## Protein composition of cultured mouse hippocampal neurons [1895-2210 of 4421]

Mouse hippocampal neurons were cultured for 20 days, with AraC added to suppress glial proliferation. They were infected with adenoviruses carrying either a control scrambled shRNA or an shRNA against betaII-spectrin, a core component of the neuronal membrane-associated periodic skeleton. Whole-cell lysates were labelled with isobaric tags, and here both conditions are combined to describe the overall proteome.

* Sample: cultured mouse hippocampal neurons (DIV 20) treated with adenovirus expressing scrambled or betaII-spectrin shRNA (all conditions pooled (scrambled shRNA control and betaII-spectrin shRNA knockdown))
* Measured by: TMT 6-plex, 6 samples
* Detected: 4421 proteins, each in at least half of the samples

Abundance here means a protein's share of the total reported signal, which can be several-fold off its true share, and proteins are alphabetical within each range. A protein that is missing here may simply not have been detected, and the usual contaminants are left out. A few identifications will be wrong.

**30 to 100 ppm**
* Abcf1 – ATP-binding cassette sub-family F member 1
* Acp1 – Low molecular weight phosphotyrosine protein phosphatase
* Actr10 – Actin-related protein 10
* Adsl – Adenylosuccinate lyase
* Adss2 – Adenylosuccinate synthetase isozyme 2
* Agpat3 – 1-acyl-sn-glycerol-3-phosphate acyltransferase gamma
* Aldh6a1 – Methylmalonate-semialdehyde/malonate-semialdehyde dehydrogenase [acylating], mitochondrial
* Ankh – Mineralization regulator ANKH
* Arhgap26 – Rho GTPase-activating protein 26
* Arhgap39 – Rho GTPase-activating protein 39
* Arpp19 – cAMP-regulated phosphoprotein 19
* Arxes2 – Adipocyte-related X-chromosome expressed sequence 2
* Asns – Asparagine synthetase [glutamine-hydrolyzing]
* Atcay – Caytaxin
* Atg3 – Ubiquitin-like-conjugating enzyme ATG3
* Atp2c1 – Calcium-transporting ATPase type 2C member 1
* Atp5f1d – ATP synthase F(1) complex subunit delta, mitochondrial
* Bltp3b – Bridge-like lipid transfer protein family member 3B
* Camkk1 – Calcium/calmodulin-dependent protein kinase kinase 1
* Cbr4 – 3-oxoacyl-[acyl-carrier-protein] reductase
* Ccdc43 – Coiled-coil domain-containing protein 43
* Ccdc6 – Coiled-coil domain-containing protein 6
* Cdc42bpa – Serine/threonine-protein kinase MRCK alpha
* Cdk16 – Cyclin-dependent kinase 16
* Chgb – Secretogranin-1
* Clpp – ATP-dependent Clp protease proteolytic subunit, mitochondrial
* Clvs1 – Clavesin-1
* Clybl – Citramalyl-CoA lyase, mitochondrial
* Cops3 – COP9 signalosome complex subunit 3
* Crip2 – Cysteine-rich protein 2
* Ctnnbl1 – Beta-catenin-like protein 1
* Cyp51a1 – Lanosterol 14-alpha demethylase
* Dcun1d2 – DCN1-like protein 2
* Ddx19a – ATP-dependent RNA helicase DDX19A
* Dek – Protein DEK
* Dgkb – Diacylglycerol kinase beta
* Dgki – Diacylglycerol kinase iota
* Dip2b – Disco-interacting protein 2 homolog B
* Dip2c – DMAP_binding domain-containing protein
* Dmwd – Dystrophia myotonica WD repeat-containing protein
* Dner – Delta and Notch-like epidermal growth factor-related receptor
* Dpp10 – Inactive dipeptidyl peptidase 10
* Drg2 – Developmentally-regulated GTP-binding protein 2
* Edf1 – Endothelial differentiation-related factor 1
* Eef1d – Elongation factor 1-delta
* Eif2b1 – Translation initiation factor eIF2B subunit alpha
* Eif3k – Eukaryotic translation initiation factor 3 subunit K
* Emc1 – ER membrane protein complex subunit 1
* Epdr1 – Mammalian ependymin-related protein 1
* Erlec1 – Endoplasmic reticulum lectin 1
* Esyt2 – Extended synaptotagmin-2
* Etf1 – Eukaryotic peptide chain release factor subunit 1
* Faah – Fatty-acid amide hydrolase 1
* Fhl1 – Four and a half LIM domains protein 1
* Fundc2 – FUN14 domain-containing protein 2
* Glb1 – Beta-galactosidase
* Glrx – Glutaredoxin-1
* Gng4 – Guanine nucleotide-binding protein G(I)/G(S)/G(O) subunit gamma-4
* Gpc1 – Glypican-1
* Habp4 – Intracellular hyaluronan-binding protein 4
* Hook3 – Protein Hook homolog 3
* Igf2r – Cation-independent mannose-6-phosphate receptor
* Isca1 – Iron-sulfur cluster assembly 1 homolog, mitochondrial
* Jagn1 – Protein jagunal homolog 1
* Jakmip2 – Janus kinase and microtubule-interacting protein 2
* Katnal1 – Katanin p60 ATPase-containing subunit A-like 1
* Khdrbs1 – KH domain-containing, RNA-binding, signal transduction-associated protein 1
* Khdrbs3 – KH domain-containing, RNA-binding, signal transduction-associated protein 3
* Kpna6 – Importin subunit alpha-7
* Lin7c – Protein lin-7 homolog C
* Lman2 – Vesicular integral-membrane protein VIP36
* Lnpep – Leucyl-cystinyl aminopeptidase
* Mcee – Methylmalonyl-CoA epimerase, mitochondrial
* MGI:3039614 – UPF0729 protein C18orf32 homolog
* Mgst3 – Glutathione S-transferase 3, mitochondrial
* Mras – Ras-related protein M-Ras
* Mrpl14 – Large ribosomal subunit protein uL14m
* Mrpl28 – Large ribosomal subunit protein bL28m
* Mrpl40 – Large ribosomal subunit protein mL40
* Mrpl46 – Large ribosomal subunit protein mL46
* Mrps10 – Small ribosomal subunit protein uS10m
* Mrps7 – Small ribosomal subunit protein uS7m
* Mrps9 – Small ribosomal subunit protein uS9m
* Nagk – N-acetyl-D-glucosamine kinase
* Ncln – BOS complex subunit NCLN
* Ndel1 – Nuclear distribution protein nudE-like 1
* Ndufaf4 – NADH dehydrogenase [ubiquinone] 1 alpha subcomplex assembly factor 4
* Nfs1 – Cysteine desulfurase
* Nherf1 – Na(+)/H(+) exchange regulatory cofactor NHE-RF1
* Nif3l1 – NIF3-like protein 1
* Nlgn3 – Neuroligin-3
* Nploc4 – Nuclear protein localization protein 4 homolog
* Nrxn3 – Neurexin-3
* Nt5c2 – Cytosolic purine 5'-nucleotidase
* Nup93 – Nuclear pore complex protein Nup93
* Ociad2 – OCIA domain-containing protein 2
* Pakap – PALM2-AKAP2 fusion protein
* Pcca – Propionyl-CoA carboxylase alpha chain, mitochondrial
* Pcdh7 – Protocadherin 7
* Pde1a – Dual specificity calcium/calmodulin-dependent 3',5'-cyclic nucleotide phosphodiesterase 1A
* Pde1c – Dual specificity calcium/calmodulin-dependent 3',5'-cyclic nucleotide phosphodiesterase 1C
* Pepd – Xaa-Pro dipeptidase
* Pex19 – Peroxisomal biogenesis factor 19
* Pfdn4 – Prefoldin subunit 4
* Pip4k2a – Phosphatidylinositol 5-phosphate 4-kinase type-2 alpha
* Pip4k2c – Phosphatidylinositol 5-phosphate 4-kinase type-2 gamma
* Ppp1cb – Serine/threonine-protein phosphatase PP1-beta catalytic subunit
* Prkag2 – 5'-AMP-activated protein kinase subunit gamma-2
* Psme3ip1 – PSME3-interacting protein
* Ptpn1 – Tyrosine-protein phosphatase non-receptor type 1
* Ptpre – Receptor-type tyrosine-protein phosphatase epsilon
* Ptrhd1 – Putative peptidyl-tRNA hydrolase PTRHD1
* Qdpr – Dihydropteridine reductase
* Rab12 – Ras-related protein Rab-12
* Rab5c – Ras-related protein Rab-5C
* Ranbp6 – Ran-binding protein 6
* Rasa1 – RAS p21 protein activator 1
* Rbm3 – RNA-binding protein 3
* Rgs7bp – Regulator of G-protein signaling 7-binding protein
* Ripor1 – Rho family-interacting cell polarization regulator 1
* Rpl22 – Large ribosomal subunit protein eL22
* Rpl37a – Large ribosomal subunit protein eL43
* Sar1a – Small COPII coat GTPase SAR1A
* Sdr39u1 – Epimerase family protein SDR39U1
* Sec13 – Protein SEC13 homolog
* Sec62 – Translocation protein SEC62
* Set – Protein SET
* Setd3 – Actin-histidine N-methyltransferase
* Sik3 – Serine/threonine-protein kinase SIK3
* Slc12a6 – Solute carrier family 12 member 6
* Slc24a2 – Sodium/potassium/calcium exchanger 2
* Snap29 – Synaptosomal-associated protein 29
* Snrpd2 – Small nuclear ribonucleoprotein Sm D2
* Sorcs2 – VPS10 domain-containing receptor SorCS2
* Sort1 – Sortilin
* Spg7 – Mitochondrial inner membrane m-AAA protease component paraplegin
* Srrm2 – Serine/arginine repetitive matrix protein 2
* Ssbp1 – Single-stranded DNA-binding protein, mitochondrial
* Stk39 – STE20/SPS1-related proline-alanine-rich protein kinase
* Strn3 – Striatin-3
* Stxbp5l – Syntaxin-binding protein 5-like
* Syn3 – Synapsin-3
* Syt3 – Synaptotagmin-3
* Tars2 – Threonine--tRNA ligase, mitochondrial
* Tdrkh – Tudor and KH domain-containing protein
* Tgoln1 – Trans-Golgi network integral membrane protein 1
* Thnsl1 – Threonine synthase-like 1
* Tkfc – Triokinase/FMN cyclase
* Tnpo3 – Transportin-3
* Tomm5 – Mitochondrial import receptor subunit TOM5 homolog
* Tpd52 – Tumor protein D52
* Tuba1c – Tubulin alpha-1C chain
* Tuba8 – Tubulin alpha-8 chain
* Ube2f – NEDD8-conjugating enzyme UBE2F
* Ubl4a – Ubiquitin-like protein 4A
* Vps52 – Vacuolar protein sorting-associated protein 52 homolog
* Vti1a – Vesicle transport through interaction with t-SNAREs homolog 1A
* Wdr13 – WD repeat-containing protein 13
* Wfs1 – Wolframin

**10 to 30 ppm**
* Aamdc – Mth938 domain-containing protein
* Abcb7 – Iron-sulfur clusters transporter ABCB7, mitochondrial
* Abcd3 – ATP-binding cassette sub-family D member 3
* Acad8 – Isobutyryl-CoA dehydrogenase, mitochondrial
* Acadl – Long-chain specific acyl-CoA dehydrogenase, mitochondrial
* Acot1 – Acyl-coenzyme A thioesterase 1
* Actl6b – Actin-like protein 6B
* Actn2 – Alpha-actinin-2
* Adgrl1 – Adhesion G protein-coupled receptor L1
* Ap3m1 – AP-3 complex subunit mu-1
* Arfip2 – Arfaptin-2
* Arl1 – ADP-ribosylation factor-like protein 1
* Arsa – Arylsulfatase A
* Asah1 – Acid ceramidase
* Asrgl1 – Isoaspartyl peptidase/L-asparaginase
* Atg2b – Autophagy-related protein 2 homolog B
* Atp13a1 – Endoplasmic reticulum transmembrane helix translocase
* Atp5mk – ATP synthase F(0) complex subunit k, mitochondrial
* Bag6 – Large proline-rich protein BAG6
* Bmpr2 – Bone morphogenetic protein receptor type-2
* Bpgm – Bisphosphoglycerate mutase
* Brinp1 – BMP/retinoic acid-inducible neural-specific protein 1
* Bub3 – Mitotic checkpoint protein BUB3
* C2cd4c – C2 calcium-dependent domain-containing protein 4C
* Ca2 – Carbonic anhydrase 2
* Camk1d – Calcium/calmodulin-dependent protein kinase type 1D
* Capza1 – F-actin-capping protein subunit alpha-1
* Ccdc22 – Coiled-coil domain-containing protein 22
* Cdh13 – Cadherin-13
* Chd4 – Chromodomain-helicase-DNA-binding protein 4
* Chga – Chromogranin-A
* Ciapin1 – Anamorsin
* Cnot1 – CCR4-NOT transcription complex subunit 1
* Cntnap1 – Contactin-associated protein 1
* Coa7 – Cytochrome c oxidase assembly factor 7
* Coasy – Bifunctional coenzyme A synthase
* Cpsf6 – Cleavage and polyadenylation specificity factor subunit 6
* Cpt1c – Palmitoyl thioesterase CPT1C
* Cracd – Capping protein-inhibiting regulator of actin dynamics
* Cstb – Cystatin-B
* Cyfip1 – Cytoplasmic FMR1-interacting protein 1
* Dctn6 – Dynactin subunit 6
* Dgke – Diacylglycerol kinase epsilon
* Dhrs7b – Dehydrogenase/reductase SDR family member 7B
* Dnajb5 – DnaJ homolog subfamily B member 5
* Dnajc19 – Mitochondrial import inner membrane translocase subunit TIM14
* Dync1li2 – Cytoplasmic dynein 1 light intermediate chain 2
* Eif2b2 – Translation initiation factor eIF2B subunit beta
* Eif3j2 – Eukaryotic translation initiation factor 3 subunit J-B
* Eif3m – Eukaryotic translation initiation factor 3 subunit M
* Eipr1 – EARP and GARP complex-interacting protein 1
* Elp1 – Elongator complex protein 1
* Evi5l – Rab-GAP TBC domain-containing protein
* Exog – Nuclease EXOG, mitochondrial
* FAM120A – Constitutive coactivator of PPAR-gamma-like protein 1
* Fam136a – Protein FAM136A
* Fam171a2 – Protein FAM171A2
* Fam171b – Protein FAM171B
* Fech – Ferrochelatase, mitochondrial
* Fnbp1l – Formin-binding protein 1-like
* Frmd4a – FERM domain-containing protein 4A
* Gabra2 – Gamma-aminobutyric acid receptor subunit alpha-2
* Gapvd1 – GTPase-activating protein and VPS9 domain-containing protein 1
* Gart – Trifunctional purine biosynthetic protein adenosine-3
* Gna13 – Guanine nucleotide-binding protein subunit alpha-13
* Golga3 – Golgin subfamily A member 3
* Golgb1 – Golgi autoantigen, golgin subfamily b, macrogolgin 1
* Gpc4 – Glypican-4
* Gria3 – Glutamate receptor 3
* Hddc2 – 5'-deoxynucleotidase HDDC2
* Hebp1 – Heme-binding protein 1
* Isoc1 – Isochorismatase domain-containing protein 1
* Itfg1 – T-cell immunomodulatory protein
* Kif21a – Kinesin-like protein KIF21A
* Kifbp – KIF-binding protein
* Ksr1 – Kinase suppressor of Ras 1
* Lclat1 – Lysocardiolipin acyltransferase 1
* Lhpp – Phospholysine phosphohistidine inorganic pyrophosphate phosphatase
* Luc7l3 – Luc7-like protein 3
* Lypla1 – Acyl-protein thioesterase 1
* Mark1 – Serine/threonine-protein kinase MARK1
* Mblac2 – Acyl-coenzyme A thioesterase MBLAC2
* Mcam – Cell surface glycoprotein MUC18
* Mccc2 – Methylcrotonoyl-CoA carboxylase beta chain, mitochondrial
* Me2 – NAD-dependent malic enzyme, mitochondrial
* Mfn2 – Mitofusin-2
* Mrpl11 – Large ribosomal subunit protein uL11m
* Mrpl2 – Large ribosomal subunit protein uL2m
* Mydgf – Myeloid-derived growth factor
* Myl9 – Myosin regulatory light polypeptide 9
* Nacad – NAC-alpha domain-containing protein 1
* Nadk2 – NAD kinase 2, mitochondrial
* Ndufa11 – NADH dehydrogenase [ubiquinone] 1 alpha subcomplex subunit 11
* Nfib – Nuclear factor 1 B-type
* Nrbp2 – Nuclear receptor-binding protein 2
* Nudt2 – Bis(5'-nucleosyl)-tetraphosphatase [asymmetrical]
* Pak2 – Serine/threonine-protein kinase PAK 2
* Parm1 – Prostate androgen-regulated mucin-like protein 1 homolog
* Pcdh8 – Protocadherin-8
* Pdk2 – [Pyruvate dehydrogenase (acetyl-transferring)] kinase isozyme 2, mitochondrial
* Pex14 – Peroxisomal membrane protein PEX14
* Phactr1 – Phosphatase and actin regulator 1
* Phf24 – PHD finger protein 24
* Phgdh – D-3-phosphoglycerate dehydrogenase
* Pithd1 – PITH domain-containing protein 1
* Plxna3 – Plexin-A3
* Praf2 – PRA1 family protein 2
* PromTArt5 – *CON* Promega trypsin artifact 5 K to R mods (2239.1, 2914)(1987, 2003)
* Prrc2a – Protein PRRC2A
* Psme3 – Proteasome activator complex subunit 3
* Pten – Phosphatidylinositol 3,4,5-trisphosphate 3-phosphatase and dual-specificity protein phosphatase PTEN
* Ptgr3 – Prostaglandin reductase-3
* Ptk2 – Focal adhesion kinase 1
* Ptp4a2 – Protein tyrosine phosphatase type IVA 2
* Pycr3 – Pyrroline-5-carboxylate reductase 3
* Rab9a – Ras-related protein Rab-9A
* Ralgapa1 – Ral GTPase-activating protein subunit alpha-1
* Ralgapb – Ral GTPase-activating protein subunit beta
* Rap1gap2 – Rap1 GTPase-activating protein 2
* Rdh11 – Retinol dehydrogenase 11
* Rpl9-ps6 – 60S ribosomal protein L9
* Rundc3a – RUN domain-containing protein 3A
* Sacm1l – Phosphatidylinositol-3-phosphatase SAC1
* Sec16a – Protein transport protein Sec16A
* Serinc3 – Serine incorporator 3
* Sh3kbp1 – SH3 domain-containing kinase-binding protein 1
* Shoc2 – Leucine-rich repeat protein SHOC-2
* Slc20a2 – Sodium-dependent phosphate transporter 2
* Slc22a23 – Solute carrier family 22 member 23
* Slc30a9 – Proton-coupled zinc antiporter SLC30A9, mitochondrial
* Slc7a14 – Solute carrier family 7 member 14
* Slc7a5 – Large neutral amino acids transporter small subunit 1
* Slc9a7 – Sodium/hydrogen exchanger 7
* Snx4 – Sorting nexin-4
* Src – Proto-oncogene tyrosine-protein kinase Src
* Srp54 – Signal recognition particle subunit SRP54
* Srpk2 – SRSF protein kinase 2
* Srsf6 – Serine/arginine-rich splicing factor 6
* Stk24 – Serine/threonine-protein kinase 24
* Timm29 – Mitochondrial import inner membrane translocase subunit Tim29
* Tmed9 – Transmembrane emp24 domain-containing protein 9
* Tmsb4x – Thymosin beta-4
* Tmx2 – Thioredoxin-related transmembrane protein 2
* Top1 – DNA topoisomerase 1
* Tpm4 – Tropomyosin alpha-4 chain
* Trappc1 – Trafficking protein particle complex subunit 1
* Trappc11 – Trafficking protein particle complex subunit 11
* Trim46 – Tripartite motif-containing protein 46
* Tspan18 – Tetraspanin-18
* Ttc19 – Tetratricopeptide repeat protein 19, mitochondrial
* Ube2k – Ubiquitin-conjugating enzyme E2 K
* Ufc1 – Ubiquitin-fold modifier-conjugating enzyme 1
* Vps25 – Vacuolar protein-sorting-associated protein 25
* Vwa5a – von Willebrand factor A domain-containing protein 5A
* Wasf3 – Actin-binding protein WASF3
* Wipi2 – WD repeat domain phosphoinositide-interacting protein 2
* Zzef1 – Zinc finger ZZ-type and EF-hand domain-containing protein 1